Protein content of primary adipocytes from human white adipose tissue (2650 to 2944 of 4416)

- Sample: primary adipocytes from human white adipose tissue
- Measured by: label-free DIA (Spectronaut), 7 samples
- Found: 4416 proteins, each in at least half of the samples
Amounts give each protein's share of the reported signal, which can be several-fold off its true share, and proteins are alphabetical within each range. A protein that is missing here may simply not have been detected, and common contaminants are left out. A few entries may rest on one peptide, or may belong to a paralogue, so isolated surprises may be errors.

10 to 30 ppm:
- AARSD1 – Alanyl-tRNA editing protein Aarsd1
- ABCD3 – ATP-binding cassette sub-family D member 3
- ABCF3 – ATP-binding cassette sub-family F member 3
- ACLY – ATP-citrate synthase
- AGFG1 – Arf-GAP domain and FG repeat-containing protein 1
- AHCYL1 – S-adenosylhomocysteine hydrolase-like protein 1
- AKAP8L – A-kinase anchor protein 8-like
- ALG14 – UDP-N-acetylglucosamine transferase subunit ALG14
- ANKFY1 – Rabankyrin-5
- ANTXR2 – Anthrax toxin receptor 2
- AP3M2 – AP-3 complex subunit mu-2
- APCS – Serum amyloid P-component
- ARHGEF11 – Rho guanine nucleotide exchange factor 11
- ARHGEF40 – Rho guanine nucleotide exchange factor 40
- ARIH1 – E3 ubiquitin-protein ligase ARIH1
- ARMCX3 – Armadillo repeat-containing X-linked protein 3
- ARPIN – Arpin
- ARSA – Arylsulfatase A
- ATAD1 – Outer mitochondrial transmembrane helix translocase
- ATG9A – Autophagy-related protein 9A
- BAG2 – BAG family molecular chaperone regulator 2
- BAG5 – BAG family molecular chaperone regulator 5
- BARGIN – Bargin
- BCAS3 – BCAS3 microtubule associated cell migration factor
- BCS1L – Mitochondrial chaperone BCS1
- BLM – RecQ-like DNA helicase BLM
- BLOC1S1 – Biogenesis of lysosome-related organelles complex 1 subunit 1
- BOLA1 – BolA-like protein 1
- BPGM – Bisphosphoglycerate mutase
- BZW2 – eIF5-mimic protein 1
- C11orf68 – UPF0696 protein C11orf68
- C3 – Complement C3
- C6orf120 – UPF0669 protein C6orf120
- CAMKK2 – Calcium/calmodulin-dependent protein kinase kinase 2
- CAPN5 – Calpain-5
- CBR4 – 3-oxoacyl-[acyl-carrier-protein] reductase
- CC2D1B – Coiled-coil and C2 domain-containing protein 1B
- CCDC127 – Coiled-coil domain-containing protein 127
- CCDC51 – Mitochondrial potassium channel
- CD300LG – CMRF35-like molecule 9
- CDC42EP1 – Cdc42 effector protein 1
- CDC42EP4 – Cdc42 effector protein 4
- CDS2 – Phosphatidate cytidylyltransferase 2
- CENPB – Major centromere autoantigen B
- CERT1 – Ceramide transfer protein
- CHMP1A – Charged multivesicular body protein 1a
- CHP1 – Calcineurin B homologous protein 1
- CIAPIN1 – Anamorsin
- CKAP5 – Cytoskeleton-associated protein 5
- COL5A1 – Collagen alpha-1(V) chain
- COPS7B – COP9 signalosome complex subunit 7b
- COPS8 – COP9 signalosome complex subunit 8
- COQ10B – Coenzyme Q-binding protein COQ10 homolog B, mitochondrial
- COQ3 – Ubiquinone biosynthesis O-methyltransferase, mitochondrial
- CTNNB1 – Catenin beta-1
- CTSC – Dipeptidyl peptidase 1
- CYP7B1 – Cytochrome P450 7B1
- CYTH3 – Cytohesin-3
- DAP3 – Small ribosomal subunit protein mS29
- DDAH1 – N(G),N(G)-dimethylarginine dimethylaminohydrolase 1
- DDX42 – ATP-dependent RNA helicase DDX42
- DDX46 – Isoform of Q7L014, RNA helicase
- DENND10 – DENN domain-containing protein 10
- DENND4C – DENN domain-containing protein 4C
- DERA – Deoxyribose-phosphate aldolase
- DERL2 – Derlin-2
- DHCR24 – Delta(24)-sterol reductase
- DIP2C – Disco-interacting protein 2 homolog C
- DIS3 – Exosome complex exonuclease RRP44
- DLGAP4 – Disks large-associated protein 4
- DNAJC19 – Mitochondrial import inner membrane translocase subunit TIM14
- EDC4 – Enhancer of mRNA-decapping protein 4
- EDF1 – Endothelial differentiation-related factor 1
- EEFSEC – Selenocysteine-specific elongation factor
- EFR3A – Protein EFR3 homolog A
- EIF2A – Eukaryotic translation initiation factor 2A
- EIF4E3 – Eukaryotic translation initiation factor 4E type 3
- EIF4G3 – Isoform of O43432, Eukaryotic translation initiation factor 4 gamma 3
- EML4 – Echinoderm microtubule-associated protein-like 4
- ENDOD1 – Endonuclease domain-containing 1 protein
- ENSEMBL:ENSBTAP00000024146 – taurus) similar to alpha-2-macroglobulin isoform 1
- ERG28 – Ergosterol biosynthetic protein 28 homolog
- ERGIC2 – Endoplasmic reticulum-Golgi intermediate compartment protein 2
- EXOSC10 – Exosome complex component 10
- FAM234A – Protein FAM234A
- FAM98C – Protein FAM98C
- FDFT1 – Squalene synthase
- FGF1 – Fibroblast growth factor 1
- FHOD1 – FH1/FH2 domain-containing protein 1
- FMC1 – Protein FMC1 homolog
- FOXRED1 – FAD-dependent oxidoreductase domain-containing protein 1
- FSCN1 – Fascin
- FSTL1 – Follistatin-related protein 1
- FUCA1 – Tissue alpha-L-fucosidase
- G3BP2 – Ras GTPase-activating protein-binding protein 2
- GABARAPL2 – Gamma-aminobutyric acid receptor-associated protein-like 2
- GALNS – N-acetylgalactosamine-6-sulfatase
- GCA – Grancalcin
- GCSH – Glycine cleavage system H protein, mitochondrial
- GGPS1 – Geranylgeranyl pyrophosphate synthase
- GINS3 – DNA replication complex GINS protein PSF3
- GIPC1 – PDZ domain-containing protein GIPC1
- GLS – Glutaminase kidney isoform, mitochondrial
- GNAL – Guanine nucleotide-binding protein G(olf) subunit alpha
- GOLGB1 – Golgin subfamily B member 1
- GOSR2 – Golgi SNAP receptor complex member 2
- GUSB – Beta-glucuronidase
- H1-10 – Histone H1.10
- HABP4 – Intracellular hyaluronan-binding protein 4
- HDDC2 – 5'-deoxynucleotidase HDDC2
- HDDC3 – Guanosine-3',5'-bis(diphosphate) 3'-pyrophosphohydrolase MESH1
- HNRNPA0 – Heterogeneous nuclear ribonucleoprotein A0
- HPSE – Heparanase
- HTRA2 – Serine protease HTRA2, mitochondrial
- IFT25 – Intraflagellar transport protein 25 homolog
- IGLC2/IGLC3 – Immunoglobulin lambda constant 2
- ILF2 – Interleukin enhancer-binding factor 2
- IMPACT – Protein IMPACT
- INPP5K – Inositol polyphosphate 5-phosphatase K
- INTS1 – Integrator complex subunit 1
- IPO11 – Importin-11
- ISCU – Iron-sulfur cluster assembly enzyme ISCU
- ITM2B – Integral membrane protein 2B
- KIF13A – Kinesin-like protein KIF13A
- KPNA4 – Importin subunit alpha-3
- L2HGDH – L-2-hydroxyglutarate dehydrogenase, mitochondrial
- LBR – Delta(14)-sterol reductase LBR
- LIPA – Lysosomal acid lipase/cholesteryl ester hydrolase
- LMOD1 – Leiomodin-1
- LYPLA2 – Acyl-protein thioesterase 2
- LYRM1 – LYR motif-containing protein 1
- MAGOH/MAGOHB – Protein mago nashi homolog
- MAN2B2 – Epididymis-specific alpha-mannosidase
- MAP2K4 – Dual specificity mitogen-activated protein kinase kinase 4
- MAPK14 – Mitogen-activated protein kinase 14
- MAPRE2 – Microtubule-associated protein RP/EB family member 2
- MARS1 – Methionine--tRNA ligase, cytoplasmic
- MBLAC2 – Acyl-coenzyme A thioesterase MBLAC2
- MCCC2 – Methylcrotonoyl-CoA carboxylase beta chain, mitochondrial
- MEMO1 – Protein MEMO1
- MFSD1 – Lysosomal dipeptide transporter MFSD1
- MGAM – Maltase-glucoamylase
- MICU3 – Calcium uptake protein 3, mitochondrial
- MIEN1 – Migration and invasion enhancer 1
- MINDY1 – Ubiquitin carboxyl-terminal hydrolase MINDY-1
- MIPEP – Mitochondrial intermediate peptidase
- MMAA – Methylmalonic aciduria type A protein, mitochondrial
- MMGT1 – ER membrane protein complex subunit 5
- MMS19 – MMS19 nucleotide excision repair protein homolog
- MOB1B – MOB kinase activator 1B
- MOB2 – MOB kinase activator 2
- MRPL24 – Large ribosomal subunit protein uL24m
- MRPL48 – Large ribosomal subunit protein mL48
- MRPL9 – Large ribosomal subunit protein bL9m
- MRPS7 – Small ribosomal subunit protein uS7m
- MTIF3 – Translation initiation factor IF-3, mitochondrial
- MVD – Diphosphomevalonate decarboxylase
- NASP – Nuclear autoantigenic sperm protein
- NDUFC1 – NADH dehydrogenase [ubiquinone] 1 subunit C1, mitochondrial
- NHERF2 – Na(+)/H(+) exchange regulatory cofactor NHE-RF2
- NHLRC3 – NHL repeat-containing protein 3
- NIPSNAP1 – Protein NipSnap homolog 1
- NRDC – Nardilysin
- NUDT14 – Uridine diphosphate glucose pyrophosphatase NUDT14
- NUDT19 – Acyl-coenzyme A diphosphatase NUDT19
- NUP107 – Nuclear pore complex protein Nup107
- OCRL – Inositol polyphosphate 5-phosphatase OCRL
- OLFML3 – Olfactomedin-like protein 3
- ORMDL2 – ORM1-like protein 2
- OSBPL1A – Oxysterol-binding protein-related protein 1
- OSTF1 – Osteoclast-stimulating factor 1
- OXA1L – Mitochondrial inner membrane protein OXA1L
- OXR1 – Oxidation resistance protein 1
- PANK4 – 4'-phosphopantetheine phosphatase
- PARP1 – Poly [ADP-ribose] polymerase 1
- PCNA – Proliferating cell nuclear antigen
- PDIA5 – Protein disulfide-isomerase A5
- PDLIM7 – PDZ and LIM domain protein 7
- PDPK1 – 3-phosphoinositide-dependent protein kinase 1
- PELO – Protein pelota homolog
- PENK – Proenkephalin-A
- PEX1 – Peroxisomal ATPase PEX1
- PGM5 – Phosphoglucomutase-like protein 5
- PIEZO1 – Piezo-type mechanosensitive ion channel component 1
- PIGU – GPI-anchor transamidase component PIGU
- PIP4K2B – Phosphatidylinositol 5-phosphate 4-kinase type-2 beta
- PITHD1 – PITH domain-containing protein 1
- PLAA – Phospholipase A-2-activating protein
- PLBD2 – Putative phospholipase B-like 2
- PLEKHG5 – Pleckstrin homology domain-containing family G member 5
- PLK1 – Serine/threonine-protein kinase PLK1
- PLXNA1 – Plexin-A1
- PLXNA4 – Plexin-A4
- POLG2 – DNA polymerase subunit gamma-2
- POLR2A – DNA-directed RNA polymerase II subunit RPB1
- POLR2C – DNA-directed RNA polymerase II subunit RPB3
- PORCN – Protein-serine O-palmitoleoyltransferase porcupine
- PPCS – Phosphopantothenate--cysteine ligase
- PPM1F – Protein phosphatase 1F
- PPP5C – Serine/threonine-protein phosphatase 5
- PRKAB2 – 5'-AMP-activated protein kinase subunit beta-2
- PSAP – Prosaposin
- PSMB1 – Proteasome subunit beta type-1
- PSME3 – Proteasome activator complex subunit 3
- PTCD3 – Small ribosomal subunit protein mS39
- PTRHD1 – Putative peptidyl-tRNA hydrolase PTRHD1
- PWP1 – Periodic tryptophan protein 1 homolog
- PYCR1 – Pyrroline-5-carboxylate reductase 1, mitochondrial
- QNG1 – Queuosine 5'-phosphate N-glycosylase/hydrolase
- RAB32 – Ras-related protein Rab-32
- RABGAP1 – Rab GTPase-activating protein 1
- RANBP2 – E3 SUMO-protein ligase RanBP2
- RANBP3 – Ran-binding protein 3
- RAP1GDS1 – Rap1 GTPase-GDP dissociation stimulator 1
- RBM4 – RNA-binding protein 4
- REEP3 – Receptor expression-enhancing protein 3
- REXO2 – Oligoribonuclease, mitochondrial
- RGS19 – Regulator of G-protein signaling 19
- RNF123 – E3 ubiquitin-protein ligase RNF123
- RO60 – RNA-binding protein RO60
- RPA1 – Replication protein A 70 kDa DNA-binding subunit
- RPE – Ribulose-phosphate 3-epimerase
- RPS6KA3 – Ribosomal protein S6 kinase alpha-3
- RWDD4 – RWD domain-containing protein 4
- SAA4 – Serum amyloid A-4 protein
- SCAMP4 – Secretory carrier-associated membrane protein 4
- SCFD2 – Sec1 family domain-containing protein 2
- SCYL2 – SCY1-like protein 2
- SDCBP – Syntenin-1
- SERPINC1 – Antithrombin-III
- SF3A2 – Splicing factor 3A subunit 2
- SGTA – Small glutamine-rich tetratricopeptide repeat-containing protein alpha
- SIRT5 – NAD-dependent protein deacylase sirtuin-5, mitochondrial
- SLC27A4 – Long-chain fatty acid transport protein 4
- SLC39A7 – Zinc transporter SLC39A7
- SLC66A2 – Solute carrier family 66 member 2
- SMS – Spermine synthase
- SMYD2 – N-lysine methyltransferase SMYD2
- SMYD5 – Protein-lysine N-trimethyltransferase SMYD5
- SNAP29 – Synaptosomal-associated protein 29
- SNRPD1 – Small nuclear ribonucleoprotein Sm D1
- SNTB1 – Beta-1-syntrophin
- SNX15 – Sorting nexin-15
- SNX17 – Sorting nexin-17
- SNX8 – Sorting nexin-8
- SP100 – Nuclear autoantigen Sp-100
- SPECC1L – Cytospin-A
- SPTLC1 – Serine palmitoyltransferase 1
- SQSTM1 – Sequestosome-1
- SRP72 – Signal recognition particle subunit SRP72
- SRSF4 – Serine/arginine-rich splicing factor 4
- SRXN1 – Sulfiredoxin-1
- SSH3 – Protein phosphatase Slingshot homolog 3
- SSRP1 – FACT complex subunit SSRP1
- STK11IP – Serine/threonine-protein kinase 11-interacting protein
- STRN3 – Striatin-3
- STX18 – Syntaxin-18
- SULT1A3/SULT1A4 – Sulfotransferase 1A3
- TANGO6 – Transport and Golgi organization protein 6 homolog
- TAOK3 – Serine/threonine-protein kinase TAO3
- TATDN3 – Deoxyribonuclease TATDN3
- TENM3 – Teneurin-3
- TEX30 – Testis-expressed protein 30
- TGFBRAP1 – Transforming growth factor-beta receptor-associated protein 1
- TMEM223 – Transmembrane protein 223
- TMEM231 – Transmembrane protein 231
- TMEM35B – Transmembrane protein 35B
- TMEM70 – Transmembrane protein 70, mitochondrial
- TMOD3 – Tropomodulin-3
- TNFAIP2 – Tumor necrosis factor alpha-induced protein 2
- TNPO3 – Transportin-3
- TNS2 – Tensin-2
- TOP2B – DNA topoisomerase 2-beta
- TOR1AIP2 – Torsin-1A-interacting protein 2
- TOR3A – Torsin-3A
- TPP2 – Tripeptidyl-peptidase 2
- TRIOBP – TRIO and F-actin-binding protein
- TRNT1 – CCA tRNA nucleotidyltransferase 1, mitochondrial
- TUBB1 – Tubulin beta-1 chain
- TVP23C/TVP23B – Golgi apparatus membrane protein TVP23 homolog C
- TXNRD1 – Thioredoxin reductase 1, cytoplasmic
- UBAC1 – Ubiquitin-associated domain-containing protein 1
- UBASH3B – Ubiquitin-associated and SH3 domain-containing protein B
- UBLCP1 – Ubiquitin-like domain-containing CTD phosphatase 1
- UEVLD – Ubiquitin-conjugating enzyme E2 variant 3
- UQCC1 – Ubiquinol-cytochrome c reductase complex assembly factor 1
- URM1 – Ubiquitin-related modifier 1
- VPS35L – VPS35 endosomal protein-sorting factor-like
- WASHC5 – WASH complex subunit 5
- WBP2 – WW domain-binding protein 2
- WDR7 – WD repeat-containing protein 7
- XPNPEP1 – Xaa-Pro aminopeptidase 1
- XPO7 – Exportin-7
- YIF1B – Protein YIF1B
- YME1L1 – ATP-dependent zinc metalloprotease YME1L1